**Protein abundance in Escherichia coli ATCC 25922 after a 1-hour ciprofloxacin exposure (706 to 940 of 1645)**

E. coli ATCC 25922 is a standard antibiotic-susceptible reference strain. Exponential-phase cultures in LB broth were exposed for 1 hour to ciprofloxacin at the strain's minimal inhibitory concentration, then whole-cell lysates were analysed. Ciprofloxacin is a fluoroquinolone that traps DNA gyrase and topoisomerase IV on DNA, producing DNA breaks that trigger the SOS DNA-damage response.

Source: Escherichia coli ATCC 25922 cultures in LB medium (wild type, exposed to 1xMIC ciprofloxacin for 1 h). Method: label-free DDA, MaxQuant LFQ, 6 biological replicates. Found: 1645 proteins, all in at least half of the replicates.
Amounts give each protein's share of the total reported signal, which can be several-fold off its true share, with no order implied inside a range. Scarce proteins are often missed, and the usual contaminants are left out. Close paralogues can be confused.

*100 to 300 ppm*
alr (Alanine racemase); aroC (Chorismate synthase); arsC (Arsenate reductase (Glutaredoxin)); asnA (Aspartate--ammonia ligase); cheZ (Protein phosphatase CheZ); corC (Magnesium/cobalt transporter CorC); cpdB (2,3-cyclic-nucleotide 2-phosphodiesterase); cysI (Assimilatory sulfite reductase (NADPH) hemoprotein subunit); dbpA (ATP-dependent RNA helicase DbpA); dcp (Peptidyl-dipeptidase Dcp); dinI (DNA damage-inducible protein I); dusA (tRNA dihydrouridine(20/20a) synthase DusA); FAZ83_00105 (YfdX family protein); FAZ83_00110 (Formyl-CoA--oxalate CoA-transferase); FAZ83_00685 (YfcL family protein); FAZ83_00860 (Pyridoxal phosphate-dependent aminotransferase); FAZ83_02490 (NADP-specific glutamate dehydrogenase); FAZ83_06165 (XTP/dITP diphosphatase); FAZ83_09320 (Replicative DNA helicase DnaB); FAZ83_13125 (Phosphoserine phosphatase); FAZ83_14825 (Rhodanese-related sulfurtransferase).
FAZ83_15075 (DUF535 domain-containing protein); FAZ83_17885 (DUF3313 domain-containing protein); FAZ83_17985 (FMN-dependent NADH-azoreductase); FAZ83_18300 (Lipoprotein); FAZ83_18980 (Uncharacterized protein); FAZ83_20405 (Si-specific NAD(P)(+) transhydrogenase); FAZ83_21155 (6-phosphogluconolactonase); FAZ83_22310 (DUF416 family protein); FAZ83_22795 (Cupin domain-containing protein); FAZ83_23445 (TonB-dependent receptor); FAZ83_24275 (PTS mannitol transporter subunit IICBA); folD (Bifunctional methylenetetrahydrofolate dehydrogenase/methenyltetrahydrofolate cyclohydrolase FolD); fruA (PTS fructose transporter subunit IIBC); glnB (Nitrogen regulatory protein P-II); hemY (Protoheme IX biogenesis protein HemY); iscA (Iron-sulfur cluster assembly protein IscA); kdgR (DNA-binding transcriptional regulator KdgR); kdsC (3-deoxy-manno-octulosonate-8-phosphatase KdsC); lolB (Lipoprotein localization protein LolB); lptE (LPS assembly lipoprotein LptE); lpxD (UDP-3-O-(3-hydroxymyristoyl)glucosamine N-acyltransferase).
lrp (Leucine-responsive transcriptional regulator Lrp); mlaD (Outer membrane lipid asymmetry maintenance protein MlaD); modA (Molybdate ABC transporter substrate-binding protein); murD (UDP-N-acetylmuramoylalanine--D-glutamate ligase); nagZ (Beta-N-acetylhexosaminidase); nfeF (NADPH-dependent ferric chelate reductase); nudK (GDP-mannose pyrophosphatase NudK); nuoE (NADH-quinone oxidoreductase subunit NuoE); pabA (Aminodeoxychorismate synthase component 2); panC (Pantoate--beta-alanine ligase); pdhR (Pyruvate dehydrogenase complex transcriptional repressor PdhR); pdxH (Pyridoxamine 5-phosphate oxidase); pdxY (Pyridoxal kinase PdxY); pflA (Pyruvate formate lyase 1-activating protein); prfA (Peptide chain release factor 1); proA (Glutamate-5-semialdehyde dehydrogenase); pyrD (Quinone-dependent dihydroorotate dehydrogenase); pyrE (Orotate phosphoribosyltransferase); rsgA (Small ribosomal subunit biogenesis GTPase RsgA); rsmI (16S rRNA (Cytidine(1402)-2-O)-methyltransferase); sdhB (Succinate dehydrogenase iron-sulfur subunit).
sufD (Fe-S cluster assembly protein SufD); tar (Methyl-accepting chemotaxis protein II); tsaC (L-threonylcarbamoyladenylate synthase type 1 TsaC); ubiD (4-hydroxy-3-polyprenylbenzoate decarboxylase); uvrY (Two-component system response regulator UvrY); uxaC (Glucuronate isomerase); yceD (23S rRNA accumulation protein YceD); ychN (DsrE/F sulfur relay family protein YchN); yecA (UPF0149 family protein YecA); ygfZ (tRNA-modifying protein YgfZ); zapA (Cell division protein ZapA).

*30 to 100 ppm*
aroG (3-deoxy-7-phosphoheptulonate synthase AroG); atpB (F0F1 ATP synthase subunit A); btsT (Pyruvate/proton symporter BtsT); cheW (Chemotaxis protein CheW); cobA (Uroporphyrinogen-III C-methyltransferase); cyaY (Iron donor protein CyaY); cysB (HTH-type transcriptional regulator CysB); cysJ (NADPH-dependent assimilatory sulfite reductase flavoprotein subunit); cysN (Sulfate adenylyltransferase subunit CysN).
dacC (Serine-type D-Ala-D-Ala carboxypeptidase); dapE (Succinyl-diaminopimelate desuccinylase); dcyD (D-cysteine desulfhydrase); degQ (Serine endoprotease DegQ); dmsA (Dimethylsulfoxide reductase subunit A); dnaE (DNA polymerase III subunit alpha); dnaT (Primosomal protein DnaT); dsbC (Bifunctional protein-disulfide isomerase/oxidoreductase DsbC); exbD (TonB system transport protein ExbD).
FAZ83_00810 (Phosphodiesterase); FAZ83_01495 (Deoxyribonuclease IV); FAZ83_01675 (DUF1456 family protein); FAZ83_02245 (RidA family protein); FAZ83_02270 (Ribonuclease D); FAZ83_04020 (ADP-ribose pyrophosphatase); FAZ83_04115 (Inorganic triphosphatase); FAZ83_04330 (DUF883 domain-containing protein); FAZ83_04450 (2-hydroxy-3-oxopropionate reductase).
FAZ83_04835 (Ribosome hibernation promoting factor); FAZ83_05485 (NADP(H)-dependent aldo-keto reductase); FAZ83_06135 (YqgE/AlgH family protein); FAZ83_06190 (DUF469 domain-containing protein); FAZ83_07280 (Carbamoyl-phosphate synthase small subunit); FAZ83_08375 (C-lysozyme inhibitor); FAZ83_09330 (Aromatic amino acid transaminase); FAZ83_10145 (Nucleoside diphosphate kinase regulator); FAZ83_10835 (Oxidoreductase).
FAZ83_11055 (GMP/IMP nucleotidase); FAZ83_11300 (Transcriptional regulator); FAZ83_12125 (CoA-binding protein); FAZ83_12175 (Endopeptidase La); FAZ83_13790 (Succinate-semialdehyde dehydrogenase); FAZ83_14725 (Phosphatase); FAZ83_14885 (DUF480 domain-containing protein); FAZ83_15160 (Arginine ABC transporter substrate-binding protein); FAZ83_15285 (Glutathione S-transferase family protein).
FAZ83_15930 (HlyC/CorC family transporter); FAZ83_16870 (Uncharacterized protein); FAZ83_16930 (DNA polymerase III subunit gamma/tau); FAZ83_17465 (SDR family oxidoreductase); FAZ83_18365 (DUF2594 family protein); FAZ83_19120 (TonB-dependent receptor); FAZ83_19280 (Lipopolysaccharide 1,2-glucosyltransferase); FAZ83_19525 (Bifunctional UDP-sugar hydrolase/5-nucleotidase); FAZ83_20265 (TyrR family transcriptional regulator).
FAZ83_20305 (Peptide ABC transporter substrate-binding protein); FAZ83_21035 (Threonylcarbamoyl-AMP synthase); FAZ83_21160 (Pyridoxal phosphatase); FAZ83_22770 (Class I SAM-dependent methyltransferase); FAZ83_23000 (Sulfate ABC transporter substrate-binding protein); FAZ83_23655 (Esterase); FAZ83_24170 (Alpha/beta hydrolase); fecB (Fe(3+) dicitrate ABC transporter substrate-binding protein FecB); fepA (Siderophore enterobactin receptor FepA).
folX (Dihydroneopterin triphosphate 2-epimerase); frsA (Esterase FrsA); fruK (1-phosphofructokinase); ftsE (Cell division ATP-binding protein FtsE); ftsI (Peptidoglycan D,D-transpeptidase FtsI); garD (Galactarate dehydratase); gloC (Hydroxyacylglutathione hydrolase GloC); gpsA (NAD(P)H-dependent glycerol-3-phosphate dehydrogenase); gstA (Glutathione transferase GstA).
hdeB (Acid-activated periplasmic chaperone HdeB); hemN (Oxygen-independent coproporphyrinogen III oxidase); hflD (High frequency lysogenization protein HflD); hisB (Bifunctional histidinol-phosphatase/imidazoleglycerol-phosphate dehydratase HisB); hisC (Histidinol-phosphate transaminase); hisD (Histidinol dehydrogenase); hisF (Imidazole glycerol phosphate synthase subunit HisF); hisH (Imidazole glycerol phosphate synthase subunit HisH); hypE (Hydrogenase maturation carbamoyl dehydratase HypE).
iadA (Beta-aspartyl-peptidase); ilvC (Ketol-acid reductoisomerase); ilvE (Branched-chain-amino-acid transaminase); ispA ((2E,6E)-farnesyl diphosphate synthase); ispH (4-hydroxy-3-methylbut-2-enyl diphosphate reductase); lexA (Repressor LexA); lpoB (Penicillin-binding protein activator LpoB); lptA (Lipopolysaccharide ABC transporter substrate-binding protein LptA); lptG (LPS export ABC transporter permease LptG).
lysC (Lysine-sensitive aspartokinase 3); malK (Maltose/maltodextrin ABC transporter ATP-binding protein MalK); metH (Methionine synthase); mlaA (Phospholipid-binding lipoprotein MlaA); mlaB (Lipid asymmetry maintenance protein MlaB); mlaF (Phospholipid ABC transporter ATP-binding protein MlaF); moaB (Molybdenum cofactor biosynthesis protein B); mrcA (Peptidoglycan glycosyltransferase/peptidoglycan DD-transpeptidase MrcA); mrdA (Peptidoglycan DD-transpeptidase MrdA).
mreC (Rod shape-determining protein MreC); mscK (Mechanosensitive channel MscK); mscS (Small-conductance mechanosensitive channel MscS); murF (UDP-N-acetylmuramoyl-tripeptide--D-alanyl-D-alanine ligase); murG (Undecaprenyldiphospho-muramoylpentapeptide beta-N-acetylglucosaminyltransferase); nagA (N-acetylglucosamine-6-phosphate deacetylase); nagB (Glucosamine-6-phosphate deaminase); nagE (PTS N-acetyl glucosamine transporter subunit IIABC); nfsA (Nitroreductase NfsA).
nlpD (Murein hydrolase activator NlpD); nrdR (Transcriptional regulator NrdR); nupC (Nucleoside permease NupC); oxyR (DNA-binding transcriptional regulator OxyR); parE (DNA topoisomerase IV subunit B); pldA (Phospholipase A); ppk1 (Polyphosphate kinase 1); ppsR (Posphoenolpyruvate synthetase regulatory kinase/phosphorylase PpsR); pqiC (Membrane integrity-associated transporter subunit PqiC).
purC (Phosphoribosylaminoimidazolesuccinocarboxamide synthase); queE (7-carboxy-7-deazaguanine synthase QueE); rapZ (RNase adapter RapZ); rbsK (Ribokinase); recR (Recombination protein RecR); rfaY (Lipopolysaccharide core heptose(II) kinase RfaY); rffA (dTDP-4-amino-4,6-dideoxygalactose transaminase); rlmE (23S rRNA (Uridine(2552)-2-O)-methyltransferase RlmE); rlmF (23S rRNA (Adenine(1618)-N(6))-methyltransferase RlmF).
rlmH (23S rRNA (Pseudouridine(1915)-N(3))-methyltransferase RlmH); rlmM (23S rRNA (Cytidine(2498)-2-O)-methyltransferase RlmM); rluF (23S rRNA pseudouridine(2604) synthase RluF); rnt (Ribonuclease T); robA (MDR efflux pump AcrAB transcriptional activator RobA); rraA (Ribonuclease E activity regulator RraA); rsmF (16S rRNA (Cytosine(1407)-C(5))-methyltransferase RsmF); rsxC (Ion-translocating oxidoreductase complex subunit C); ruvA (Holliday junction branch migration protein RuvA).
secG (Preprotein translocase subunit SecG); selB (Selenocysteine-specific translation elongation factor); sitA (Iron/manganese ABC transporter substrate-binding protein SitA); slyA (Transcriptional regulator SlyA); smpB (SsrA-binding protein SmpB); speG (Spermidine N1-acetyltransferase); spoT (Bifunctional GTP diphosphokinase/guanosine-3,5-bis pyrophosphate 3-pyrophosphohydrolase); sseA (3-mercaptopyruvate sulfurtransferase); tamB (Autotransporter assembly complex protein TamB).
tehB (Tellurite resistance methyltransferase TehB); thiL (Thiamine-phosphate kinase); thrA (Bifunctional aspartate kinase/homoserine dehydrogenase I); tolR (Colicin uptake protein TolR); trkA (Trk system potassium transporter TrkA); trmL (tRNA (Uridine(34)/cytosine(34)/5-carboxymethylaminomethyluridine(34)-2-O)-methyltransferase TrmL); truA (tRNA pseudouridine(38-40) synthase TruA); trxC (Thioredoxin TrxC); tsaB (tRNA (Adenosine(37)-N6)-threonylcarbamoyltransferase complex dimerization subunit type 1 TsaB).
tsaE (tRNA (Adenosine(37)-N6)-threonylcarbamoyltransferase complex ATPase subunit type 1 TsaE); ucpA (SDR family oxidoreductase UcpA); wzzE (ECA polysaccharide chain length modulation protein); ybaK (Cys-tRNA(Pro)/Cys-tRNA(Cys) deacylase YbaK); ybcJ (Ribosome-associated protein YbcJ); yggS (Pyridoxal phosphate homeostasis protein); zapD (Cell division protein ZapD); zipA (Cell division protein ZipA).